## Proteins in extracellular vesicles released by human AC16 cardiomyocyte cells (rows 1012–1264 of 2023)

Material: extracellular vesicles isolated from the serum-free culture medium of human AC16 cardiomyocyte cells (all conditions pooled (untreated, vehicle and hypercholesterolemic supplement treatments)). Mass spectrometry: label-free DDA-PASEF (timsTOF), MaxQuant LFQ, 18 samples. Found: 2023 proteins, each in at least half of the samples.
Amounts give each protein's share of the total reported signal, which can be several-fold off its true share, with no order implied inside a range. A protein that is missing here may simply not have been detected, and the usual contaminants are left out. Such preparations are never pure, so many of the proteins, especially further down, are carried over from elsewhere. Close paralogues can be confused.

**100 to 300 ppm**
AACS – Acetoacetyl-CoA synthetase [usual location: cytoplasm and cytosol]
ACTR1B – Beta-centractin [usual location: cytoplasm and cytoskeleton]
ADSS2 – Adenylosuccinate synthetase isozyme 2 [usual location: cytoplasm and mitochondrion]
ALDH16A1 – Aldehyde dehydrogenase family 16 member A1
AP2S1 – AP-2 complex subunit sigma [usual location: cell membrane and membrane]
AP3S1 – AP-3 complex subunit sigma-1 [usual location: Golgi and cytoplasmic vesicle membrane]
ASPH – Aspartyl/asparaginyl beta-hydroxylase [usual location: endoplasmic reticulum and sarcoplasmic reticulum membrane]
ATP5F1A – ATP synthase F(1) complex subunit alpha, mitochondrial [usual location: mitochondrion and cell membrane]
ATP6V1H – V-type proton ATPase subunit H [usual location: cytoplasmic vesicle and clathrin-coated vesicle membrane]
BTF3 – Transcription factor BTF3 [usual location: cytoplasm and nucleus]
CFH – Complement factor H [usual location: secreted]
CKAP5 – Cytoskeleton-associated protein 5 [usual location: cytoplasm and cytoskeleton]
COPG2 – Coatomer subunit gamma-2 [usual location: cytoplasm and cytosol]
COPS6 – COP9 signalosome complex subunit 6 [usual location: nucleus and cytoplasm]
CPSF1 – Cleavage and polyadenylation specificity factor subunit 1 [usual location: nucleus and nucleoplasm]
CTNNB1 – Catenin beta-1 [usual location: cytoplasm and nucleus]
DDX21 – Nucleolar RNA helicase 2 [usual location: nucleus and nucleolus]
DNM1L – Dynamin-1-like protein [usual location: cytoplasm and cytosol]
DSTN – Destrin
EBNA1BP2 – Probable rRNA-processing protein EBP2 [usual location: nucleus and nucleolus]
EPB41L2 – Band 4.1-like protein 2 [usual location: cytoplasm and cytoskeleton]
EXOSC4 – Exosome complex component RRP41 [usual location: cytoplasm and nucleus]
FXR2 – RNA-binding protein FXR2 [usual location: cytoplasm and cytoplasmic ribonucleoprotein granule]
GAR1 – H/ACA ribonucleoprotein complex subunit 1 [usual location: nucleus and nucleolus]
GBF1 – Golgi-specific brefeldin A-resistance guanine nucleotide exchange factor 1 [usual location: Golgi and endoplasmic reticulum]
GLUD1/GLUD2 – Glutamate dehydrogenase 1, mitochondrial [usual location: mitochondrion and endoplasmic reticulum]
GNPDA2/GNPDA1 – Glucosamine-6-phosphate deaminase 2 [usual location: cytoplasm]
GSS – Glutathione synthetase
HNRNPH2 – Heterogeneous nuclear ribonucleoprotein H2 [usual location: nucleus and nucleoplasm]
HUWE1 – E3 ubiquitin-protein ligase HUWE1 [usual location: cytoplasm and nucleus]
IDH2 – Isocitrate dehydrogenase [NADP], mitochondrial [usual location: mitochondrion]
ITGAV – Integrin alpha-V [usual location: cell membrane and cell junction]
KHSRP – Far upstream element-binding protein 2 [usual location: nucleus and cytoplasm]
LAMA5 – Laminin subunit alpha-5 [usual location: secreted and extracellular space]
LARP4B – La-related protein 4B [usual location: cytoplasm and cytosol]
LIMA1 – LIM domain and actin-binding protein 1 [usual location: cytoplasm and cell junction]
LUC7L – Putative RNA-binding protein Luc7-like 1
LUC7L3 – Luc7-like protein 3 [usual location: nucleus]
MFAP2 – Microfibrillar-associated protein 2 [usual location: secreted and extracellular space]
MMP19 – Matrix metalloproteinase-19 [usual location: secreted and extracellular space]
MRC2 – C-type mannose receptor 2 [usual location: membrane]
MTREX – Exosome RNA helicase MTR4 [usual location: nucleus and nucleoplasm]
MYH10 – Myosin-10 [usual location: cell projection and lamellipodium]
MYO1B – Unconventional myosin-Ib
NAP1L4 – Nucleosome assembly protein 1-like 4 [usual location: nucleus and cytoplasm]
NAPA – Alpha-soluble NSF attachment protein [usual location: cell membrane]
NAPG – Gamma-soluble NSF attachment protein [usual location: membrane and Golgi]
NASP – Nuclear autoantigenic sperm protein [usual location: cytoplasm and nucleus]
NOTCH2 – Neurogenic locus notch homolog protein 2 [usual location: cell membrane and nucleus]
NTMT1 – N-terminal Xaa-Pro-Lys N-methyltransferase 1 [usual location: nucleus]
NUDC – Nuclear migration protein nudC [usual location: cytoplasm and cytoskeleton]
OSBP – Oxysterol-binding protein 1 [usual location: cytoplasm and cytosol]
PBDC1 – Protein PBDC1
PDXDC1 – Pyridoxal-dependent decarboxylase domain-containing protein 1
PFDN6 – Prefoldin subunit 6
PFKM – ATP-dependent 6-phosphofructokinase, muscle type [usual location: cytoplasm]
PRR12 – Proline-rich protein 12 [usual location: nucleus and postsynaptic density]
PSMD10 – 26S proteasome non-ATPase regulatory subunit 10 [usual location: cytoplasm and nucleus]
RAB21 – Ras-related protein Rab-21 [usual location: endoplasmic reticulum and Golgi]
RAB8B – Ras-related protein Rab-8B [usual location: cell membrane and cytoplasmic vesicle]
RAD23B – UV excision repair protein RAD23 homolog B [usual location: nucleus and cytoplasm]
RALB – Ras-related protein Ral-B [usual location: cell membrane and midbody]
RANBP9 – Ran-binding protein 9 [usual location: cytoplasm and nucleus]
RCN1 – Reticulocalbin-1 [usual location: endoplasmic reticulum]
RPL26L1 – Ribosomal protein uL24-like
SERINC3 – Serine incorporator 3 [usual location: cell membrane and Golgi]
SMC3 – Structural maintenance of chromosomes protein 3 [usual location: nucleus and chromosome]
SOD3 – Extracellular superoxide dismutase [Cu-Zn] [usual location: secreted and extracellular space]
SRP19 – Signal recognition particle 19 kDa protein [usual location: cytoplasm and nucleus]
SRSF10 – Serine/arginine-rich splicing factor 10 [usual location: nucleus and cytoplasm]
STMN1 – Stathmin [usual location: cytoplasm and cytoskeleton]
STRN – Striatin [usual location: cytoplasm and membrane]
TBCA – Tubulin-specific chaperone A [usual location: cytoplasm and cytoskeleton]
TFG – Protein TFG [usual location: endoplasmic reticulum]
TMED9 – Transmembrane emp24 domain-containing protein 9 [usual location: endoplasmic reticulum and Golgi]
TNFAIP6 – Tumor necrosis factor-inducible gene 6 protein [usual location: secreted]
TRIM25 – E3 ubiquitin/ISG15 ligase TRIM25 [usual location: cytoplasm and stress granule]
TSN – Translin [usual location: cytoplasm and nucleus]
TTLL12 – Tubulin--tyrosine ligase-like protein 12 [usual location: cytoplasm and midbody]
UROD – Uroporphyrinogen decarboxylase [usual location: cytoplasm and cytosol]
VPS26A – Vacuolar protein sorting-associated protein 26A [usual location: cytoplasm and endosome membrane]
VPS29 – Vacuolar protein sorting-associated protein 29 [usual location: cytoplasm and membrane]
XPO5 – Exportin-5 [usual location: nucleus and cytoplasm]
YPEL5 – Protein yippee-like 5 [usual location: nucleus and cytoplasm]
YTHDF1/YTHDF3 – YTH domain-containing family protein 1 [usual location: cytoplasm and p-body]

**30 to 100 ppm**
ABCF2 – ATP-binding cassette sub-family F member 2
ABI1 – Abl interactor 1 [usual location: cytoplasm and nucleus]
ACTBL2 – Beta-actin-like protein 2 [usual location: cytoplasm and cytoskeleton]
ACTR10 – Actin-related protein 10 [usual location: cytoplasm and cytoskeleton]
ADAM9 – Disintegrin and metalloproteinase domain-containing protein 9 [usual location: cell membrane and secreted]
ADGRE5 – Adhesion G protein-coupled receptor E5 [usual location: cell membrane and secreted]
ADK – Adenosine kinase [usual location: nucleus and cytoplasm]
ADSL – Adenylosuccinate lyase
AHCYL1/AHCYL2 – S-adenosylhomocysteine hydrolase-like protein 1 [usual location: endoplasmic reticulum and cytoplasm]
AHSA1 – Activator of 90 kDa heat shock protein ATPase homolog 1 [usual location: cytoplasm and cytosol]
AKAP12 – A-kinase anchor protein 12 [usual location: cytoplasm and cell cortex]
AKR1A1 – Aldo-keto reductase family 1 member A1 [usual location: cytoplasm and cytosol]
AMOT – Angiomotin [usual location: cell junction and tight junction]
ANKFY1 – Rabankyrin-5 [usual location: cytoplasm and endosome membrane]
ANKHD1 – Ankyrin repeat and KH domain-containing protein 1 [usual location: cytoplasm]
ANLN – Anillin [usual location: nucleus and cytoplasm]
ANP32A – Acidic leucine-rich nuclear phosphoprotein 32 family member A [usual location: nucleus and cytoplasm]
APEX1 – DNA repair nuclease/redox regulator APEX1 [usual location: nucleus and nucleolus]
ARHGAP1 – Rho GTPase-activating protein 1 [usual location: cytoplasm]
ARL1 – ADP-ribosylation factor-like protein 1 [usual location: Golgi and membrane]
ARPC5 – Actin-related protein 2/3 complex subunit 5 [usual location: cytoplasm and cytoskeleton]
ATP6V1D – V-type proton ATPase subunit D [usual location: membrane and cytoplasmic vesicle]
ATRN – Attractin [usual location: cell membrane and secreted]
ATXN10 – Ataxin-10 [usual location: cytoplasm and perinuclear region]
BCAT1 – Branched-chain-amino-acid aminotransferase, cytosolic [usual location: cytoplasm]
BLVRA – Biliverdin reductase A [usual location: cytoplasm and cytosol]
C11orf98 – Uncharacterized protein C11orf98
CAP2 – Adenylyl cyclase-associated protein 2 [usual location: cell membrane]
CBX5 – Chromobox protein homolog 5 [usual location: nucleus and chromosome]
CCAR2 – Cell cycle and apoptosis regulator protein 2 [usual location: nucleus and cytoplasm]
CCN2 – CCN family member 2 [usual location: secreted and extracellular space]
CDC5L – Cell division cycle 5-like protein [usual location: nucleus and cytoplasm]
CKAP4 – Cytoskeleton-associated protein 4 [usual location: endoplasmic reticulum and cell membrane]
CLUH – Clustered mitochondria protein homolog [usual location: cytoplasm and cytoplasmic granule]
CNP – 2',3'-cyclic-nucleotide 3'-phosphodiesterase [usual location: membrane and melanosome]
COL18A1 – Collagen alpha-1(XVIII) chain [usual location: secreted and extracellular space]
COPS7B – COP9 signalosome complex subunit 7b [usual location: cytoplasm and nucleus]
COPS8 – COP9 signalosome complex subunit 8 [usual location: cytoplasm and nucleus]
CPNE2 – Copine-2 [usual location: cytoplasm and nucleus]
CPSF7 – Cleavage and polyadenylation specificity factor subunit 7 [usual location: nucleus and cytoplasm]
CSNK2B – Casein kinase II subunit beta [usual location: nucleus]
CSTB – Cystatin-B [usual location: cytoplasm and nucleus]
DIAPH1 – Protein diaphanous homolog 1 [usual location: cell membrane and cell projection]
DLST – Dihydrolipoyllysine-residue succinyltransferase component of 2-oxoglutarate dehydrogenase complex, mitochondrial [usual location: mitochondrion and nucleus]
DNAJC13 – DnaJ homolog subfamily C member 13 [usual location: early endosome and early endosome membrane]
DNMT1 – DNA (cytosine-5)-methyltransferase 1 [usual location: nucleus]
DTYMK – Thymidylate kinase
DUT – Deoxyuridine 5'-triphosphate nucleotidohydrolase, mitochondrial [usual location: nucleus and mitochondrion]
ECPAS – Proteasome adapter and scaffold protein ECM29 [usual location: endoplasmic reticulum and endosome]
EEA1 – Early endosome antigen 1 [usual location: cytoplasm and early endosome membrane]
EFEMP1 – EGF-containing fibulin-like extracellular matrix protein 1 [usual location: secreted and extracellular space]
EGFR – Epidermal growth factor receptor [usual location: cell membrane and endoplasmic reticulum]
EIF1AX/EIF1AY – Eukaryotic translation initiation factor 1A, X-chromosomal [usual location: cytoplasm]
EIF2B1 – Translation initiation factor eIF2B subunit alpha [usual location: cytoplasm and cytosol]
EIF4E – Eukaryotic translation initiation factor 4E [usual location: cytoplasm and p-body]
EIF5 – Eukaryotic translation initiation factor 5 [usual location: cytoplasm]
ELMO2 – Engulfment and cell motility protein 2 [usual location: cytoplasm and cytosol]
ENPP2 – Autotaxin [usual location: secreted]
ERI1 – 3'-5' exoribonuclease 1 [usual location: cytoplasm and nucleus]
ERP44 – Endoplasmic reticulum resident protein 44 [usual location: endoplasmic reticulum]
EXOSC7 – Exosome complex component RRP42 [usual location: nucleus and nucleolus]
EXT2 – Exostosin-2 [usual location: Golgi and endoplasmic reticulum]
FBLN7 – Fibulin-7 [usual location: secreted and extracellular space]
FERMT2 – Fermitin family homolog 2 [usual location: cytoplasm and cell cortex]
FHL2 – Four and a half LIM domains protein 2 [usual location: cytoplasm and nucleus]
FKBP1A – Peptidyl-prolyl cis-trans isomerase FKBP1A [usual location: cytoplasm and cytosol]
GAPVD1 – GTPase-activating protein and VPS9 domain-containing protein 1 [usual location: membrane and endosome]
GBE1 – 1,4-alpha-glucan-branching enzyme
GCLM – Glutamate--cysteine ligase regulatory subunit
GCN1 – Stalled ribosome sensor GCN1 [usual location: cytoplasm]
GEMIN5 – Gem-associated protein 5 [usual location: nucleus and nucleoplasm]
GET3 – ATPase GET3 [usual location: cytoplasm and endoplasmic reticulum]
GNAI1 – Guanine nucleotide-binding protein G(i) subunit alpha-1 [usual location: nucleus and cytoplasm]
GNL1 – Guanine nucleotide-binding protein-like 1
GOLPH3 – Golgi phosphoprotein 3 [usual location: Golgi and mitochondrion]
GPS1 – COP9 signalosome complex subunit 1 [usual location: cytoplasm and nucleus]
GYS1 – Glycogen [starch] synthase, muscle
HARS1 – Histidine--tRNA ligase, cytoplasmic [usual location: cytoplasm]
HDAC2 – Histone deacetylase 2 [usual location: nucleus and cytoplasm]
HINT1 – Adenosine 5'-monophosphoramidase HINT1 [usual location: cytoplasm and nucleus]
HNRNPLL – Heterogeneous nuclear ribonucleoprotein L-like
HSPD1 – 60 kDa heat shock protein, mitochondrial [usual location: mitochondrion]
IFI16 – Gamma-interferon-inducible protein 16 [usual location: nucleus and cytoplasm]
IPO9 – Importin-9 [usual location: cytoplasm and nucleus]
KIF11 – Kinesin-like protein KIF11 [usual location: cytoplasm and cytoskeleton]
KPNA6 – Importin subunit alpha-7
KRAS – GTPase KRas [usual location: cell membrane and endomembrane system]
LANCL1 – Glutathione S-transferase LANCL1 [usual location: cytoplasm and cell membrane]
LGALS3 – Galectin-3 [usual location: cytoplasm and nucleus]
LIMS1 – LIM and senescent cell antigen-like-containing domain protein 1 [usual location: cell junction and focal adhesion]
LOXL1 – Lysyl oxidase homolog 1 [usual location: secreted and extracellular space]
LRRFIP1 – Leucine-rich repeat flightless-interacting protein 1 [usual location: nucleus and cytoplasm]
LSM2 – U6 snRNA-associated Sm-like protein LSm2 [usual location: nucleus]
MAP3K20 – Mitogen-activated protein kinase kinase kinase 20 [usual location: cytoplasm and nucleus]
MAPK3 – Mitogen-activated protein kinase 3 [usual location: cytoplasm and nucleus]
MAPRE2 – Microtubule-associated protein RP/EB family member 2 [usual location: cytoplasm and cytoskeleton]
MECP2 – Methyl-CpG-binding protein 2 [usual location: nucleus]
MOV10 – Helicase MOV-10 [usual location: cytoplasm and p-body]
MSH2 – DNA mismatch repair protein Msh2 [usual location: nucleus and chromosome]
MVD – Diphosphomevalonate decarboxylase [usual location: cytoplasm]
MYCBP – c-Myc-binding protein [usual location: cytoplasm and nucleus]
MYL9 – Myosin regulatory light polypeptide 9 [usual location: cytoplasm and cytoskeleton]
NCAPG – Condensin complex subunit 3 [usual location: nucleus and cytoplasm]
NCKAP1 – Nck-associated protein 1 [usual location: cell membrane and cell projection]
NEDD4L – E3 ubiquitin-protein ligase NEDD4-like [usual location: cytoplasm and Golgi]
NHERF1 – Na(+)/H(+) exchange regulatory cofactor NHE-RF1 [usual location: cytoplasm and apical cell membrane]
NNMT – Nicotinamide N-methyltransferase [usual location: cytoplasm]
NPLOC4 – Nuclear protein localization protein 4 homolog [usual location: cytoplasm and cytosol]
NRBP1 – Nuclear receptor-binding protein [usual location: cytoplasm and cell cortex]
NUP214 – Nuclear pore complex protein Nup214 [usual location: nucleus and nuclear pore complex]
NUSAP1 – Nucleolar and spindle-associated protein 1 [usual location: cytoplasm and nucleus]
OGT – UDP-N-acetylglucosamine--peptide N-acetylglucosaminyltransferase 110 kDa subunit [usual location: nucleus and cytoplasm]
PACSIN3 – Protein kinase C and casein kinase substrate in neurons protein 3 [usual location: cytoplasm and cell membrane]
PAPSS1 – Bifunctional 3'-phosphoadenosine 5'-phosphosulfate synthase 1
PDGFRL – Platelet-derived growth factor receptor-like protein [usual location: secreted]
PDIA6 – Protein disulfide-isomerase A6 [usual location: endoplasmic reticulum and cell membrane]
PDLIM1 – PDZ and LIM domain protein 1 [usual location: cytoplasm and cytoskeleton]
PDLIM7 – PDZ and LIM domain protein 7 [usual location: cytoplasm and cytoskeleton]
PPA1 – Inorganic pyrophosphatase [usual location: cytoplasm]
PPAT – Amidophosphoribosyltransferase
PPP1R12A – Protein phosphatase 1 regulatory subunit 12A [usual location: cytoplasm and cytoskeleton]
PPP1R7 – Protein phosphatase 1 regulatory subunit 7 [usual location: nucleus]
PPP2R2A – Serine/threonine-protein phosphatase 2A 55 kDa regulatory subunit B alpha isoform
PRKAA1 – 5'-AMP-activated protein kinase catalytic subunit alpha-1 [usual location: cytoplasm and nucleus]
PRMT5 – Protein arginine N-methyltransferase 5 [usual location: cytoplasm and nucleus]
PRNP – Major prion protein [usual location: cell membrane and Golgi]
PRPF8 – Pre-mRNA-processing-splicing factor 8 [usual location: nucleus]
PURA – Transcriptional activator protein Pur-alpha [usual location: nucleus]
PURB – Transcriptional regulator protein Pur-beta [usual location: nucleus]
QDPR – Dihydropteridine reductase
RAB10 – Ras-related protein Rab-10 [usual location: cytoplasmic vesicle membrane and Golgi]
RAB1A – Ras-related protein Rab-1A [usual location: Golgi and endoplasmic reticulum]
RAB3GAP1 – Rab3 GTPase-activating protein catalytic subunit [usual location: cytoplasm and endoplasmic reticulum]
RAB8A – Ras-related protein Rab-8A [usual location: cell membrane and Golgi]
RBM4 – RNA-binding protein 4 [usual location: nucleus and nucleolus]
RCOR1 – REST corepressor 1 [usual location: nucleus]
RFC4 – Replication factor C subunit 4 [usual location: nucleus]
S100A13 – Protein S100-A13 [usual location: cytoplasm and secreted]
S100A9 – Protein S100-A9 [usual location: secreted and cytoplasm]
SAMHD1 – Deoxynucleoside triphosphate triphosphohydrolase SAMHD1 [usual location: nucleus and chromosome]
SEC24D – Protein transport protein Sec24D [usual location: cytoplasmic vesicle and copii-coated vesicle membrane]
SERPINB6 – Serpin B6 [usual location: cytoplasm]
SKIC3 – Superkiller complex protein 3 [usual location: cytoplasm and nucleus]
SMC1A – Structural maintenance of chromosomes protein 1A [usual location: nucleus and chromosome]
SNRNP40 – U5 small nuclear ribonucleoprotein 40 kDa protein [usual location: nucleus]
STAT3 – Signal transducer and activator of transcription 3 [usual location: cytoplasm and nucleus]
STK38 – Serine/threonine-protein kinase 38 [usual location: nucleus and cytoplasm]
TAGLN – Transgelin [usual location: cytoplasm]
TBCB – Tubulin-folding cofactor B [usual location: cytoplasm and cytoskeleton]
TGFB1 – Transforming growth factor beta-1 proprotein [usual location: secreted and extracellular space]
TIMP3 – Metalloproteinase inhibitor 3 [usual location: secreted and extracellular space]
TM9SF2 – Transmembrane 9 superfamily member 2 [usual location: endosome membrane and Golgi]
TMED10 – Transmembrane emp24 domain-containing protein 10 [usual location: endoplasmic reticulum and Golgi]
TMOD3 – Tropomodulin-3 [usual location: cytoplasm and cytoskeleton]
TNFRSF11B – Tumor necrosis factor receptor superfamily member 11B [usual location: secreted]
TPD52L2 – Tumor protein D54
TRMT112 – Multifunctional methyltransferase subunit TRM112-like protein [usual location: nucleus and nucleoplasm]
TRMT6 – tRNA (adenine(58)-N(1))-methyltransferase non-catalytic subunit TRM6 [usual location: nucleus]
TUBG1/TUBG2 – Tubulin gamma-1 chain [usual location: cytoplasm and cytoskeleton]
UBE2N/UBE2NL – Ubiquitin-conjugating enzyme E2 N [usual location: nucleus and cytoplasm]
USP10 – Ubiquitin carboxyl-terminal hydrolase 10 [usual location: cytoplasm and nucleus]
VAC14 – Protein VAC14 homolog [usual location: endosome membrane and microsome membrane]
VPS16 – Vacuolar protein sorting-associated protein 16 homolog [usual location: late endosome membrane and lysosome]
VPS28 – Vacuolar protein sorting-associated protein 28 homolog [usual location: cell membrane and late endosome membrane]
WDR4 – tRNA (guanine-N(7)-)-methyltransferase non-catalytic subunit WDR4 [usual location: nucleus and chromosome]
YTHDF2 – YTH domain-containing family protein 2 [usual location: cytoplasm and cytosol]
ZNF44/ZNF662/ZNF667 – Zinc finger protein 44 [usual location: nucleus]
ZW10 – Centromere/kinetochore protein zw10 homolog [usual location: cytoplasm and endoplasmic reticulum]